## dUMP

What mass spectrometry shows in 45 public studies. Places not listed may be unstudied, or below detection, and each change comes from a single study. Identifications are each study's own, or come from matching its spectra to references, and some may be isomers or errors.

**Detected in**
• K562 cells (Homo sapiens): 5 studies
• blood plasma (Homo sapiens): 2 studies
• blood serum (Homo sapiens): 2 studies
• blood plasma (Mus musculus): 2 studies
• liver (Mus musculus): 2 studies
• infected red blood cells (Plasmodium falciparum with Homo sapiens): 2 studies
• cultured cells (Saccharomyces cerevisiae): 2 studies
• eggs (Aedes albopictus): 1 study
• RKO cells (Homo sapiens): 1 study
• blood (Homo sapiens): 1 study
• pancreatic cyst fluid (Homo sapiens): 1 study
• xenograft tumor (Homo sapiens with Mus musculus): 1 study
• HEK293 cells (Homo sapiens): 1 study
• MIA PaCa-2 cells (Homo sapiens): 1 study
• IMR-90 cells (Homo sapiens): 1 study
• HEK293T cells (Homo sapiens): 1 study
• lymphoblastoid cell lines (Homo sapiens): 1 study
• neural progenitor cells (Homo sapiens): 1 study
• iPSC-derived forebrain neurons (Homo sapiens): 1 study
• iPSC-derived forebrain excitatory neurons (Homo sapiens): 1 study
• placenta (Mus musculus): 1 study
• skeletal muscle (Mus musculus): 1 study
• soft tissue sarcoma (Mus musculus): 1 study
• kidney (Mus musculus): 1 study
• podocytes (Mus musculus): 1 study
• stress erythroid progenitors (Mus musculus): 1 study
• hematopoietic stem and progenitor cells (Mus musculus): 1 study
• cerebrospinal fluid (Mus musculus): 1 study
• hypothalamus neurons (Mus musculus): 1 study
• bone marrow-derived macrophages (Mus musculus): 1 study
• MEL cells (Mus musculus): 1 study
• blood serum (Mus musculus): 1 study
• flag leaf (Oryza sativa): 1 study
• infected red blood cells (Plasmodium falciparum): 1 study
• amniotic fluid (Rattus norvegicus): 1 study
• kidney (Rattus norvegicus): 1 study
• blood plasma (Tamiasciurus hudsonicus): 1 study
• cecal microbiota (microbial community): 1 study

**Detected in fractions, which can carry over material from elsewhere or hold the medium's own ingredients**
• culture medium (Mus musculus): 1 study
• reactor water, culture medium (microbial community): 1 study

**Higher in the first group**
• EDTA blood samples from adolescents | 270 min into clamp vs baseline, in controls | 2.5x (n=6)
• EDTA blood samples from adolescents | 270 min into clamp vs baseline, in PCOS | 1.6x (n=18)
• blood plasma of adults with or without scleroderma | peak exercise vs rest in healthy controls | 1.6x (n=37)
• blood plasma of adults with or without scleroderma | peak exercise vs rest in scleroderma with pulmonary arterial hypertension | 1.8x (n=18)
• P. falciparum II3 gna1-3xHA-loxP parasites in infected human red blood cells, schizont stage | rapamycin-induced PfGNA1 knockout vs DMSO control | 2.2x (n=4)
• MACS-purified trophozoite-stage Plasmodium falciparum 3D7 infected red blood cells | ZY19489 (10x IC50, 2.5 h) vs no drug | 4.2x (n=3)
• MACS-purified trophozoite-stage Plasmodium falciparum 3D7 infected red blood cells | atovaquone (10x IC50, 2.5 h) vs no drug | 4.5x (n=3)
• MACS-purified trophozoite-stage Plasmodium falciparum Dd2 infected red blood cells | ZY19489 (10x IC50, 2.5 h) vs no drug | 3.2x (n=3)
• human K562 cells cultured in RPMI | 100 nM folic acid vs 2,000 nM folic acid (6 days) | 27x (n=4)
• human K562 cells | 100 nM folic acid vs 2000 nM folic acid | quantified only in Low folate (n=3)
• human K562 cells | SHIN1 (1.25 uM, 48 h) vs vehicle, both in 2000 nM folic acid | quantified only in SHIN1 (n=3)
• human K562 cells | 100 nM folic acid for 4 days vs 2,000 nM folic acid | 24x (n=4)
• human K562 cells | 100 nM folic acid for 8 days vs 2,000 nM folic acid | 50x (n=3)
• human K562 cells | 100 nM vs 2000 nM folic acid for 6 days, both with vehicle | quantified only in low folate, vehicle (n=4)
• mouse erythroleukemia (MEL) cells in culture | 100 nM folic acid for 1 day vs 2,000 nM folic acid | 3.6x (n=4)
• mouse erythroleukemia (MEL) cells in culture | 100 nM folic acid for 2 days vs 2,000 nM folic acid | 3.8x (n=4)
• mouse erythroleukemia (MEL) cells in culture | 100 nM folic acid for 4 days vs 2,000 nM folic acid | 9.7x (n=4)
• mouse erythroleukemia (MEL) cells in culture | 100 nM folic acid for 6 days vs 2,000 nM folic acid | 11x (n=3)
• mouse erythroleukemia (MEL) cells in culture | 100 nM folic acid for 8 days vs 2,000 nM folic acid | 11x (n=3)
• mouse erythroleukemia (MEL) cells | 100 nM vs 2000 nM folic acid, both with vehicle | 15x (n=4)
• differentiated mouse podocyte cell line cells | Tug1 knockdown vs pLKO control | 5.5x (n=3)
• AsPC-1 cell-derived xenograft tumors in nude mice | gemcitabine vs saline | 1.7x (n=6)

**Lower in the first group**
• bone marrow-derived macrophages from mice, cultured with L929-conditioned medium | LPS priming and ATP stimulation vs untreated | 72x (n=4)
• met6 knockout Saccharomyces cerevisiae CEN.PK cells | 15 h methionine removal vs 0 h (methionine-supplemented) | 2.3x (n=3)
• MACS-purified trophozoite-stage Plasmodium falciparum Dd2 infected red blood cells | atovaquone (10x IC50, 2.5 h) vs no drug | 6.9x (n=3)
• human K562 cells | GF109203X (5 µM, 6 days) vs vehicle, both in 100 nM folic acid | 9.9x (n=4)
• mouse erythroleukemia (MEL) cells | GF109203X vs vehicle, both at 100 nM folic acid | 11x (n=4)
• human MiaPaCa-2 pancreatic cancer cells | adaptation to 25 uM cystine for 4 weeks vs control | 2.2x (n=3)
• differentiated mouse podocyte cell line cells | Pgc1-alpha overexpression vs Tug1 knockdown alone | 6x (n=3)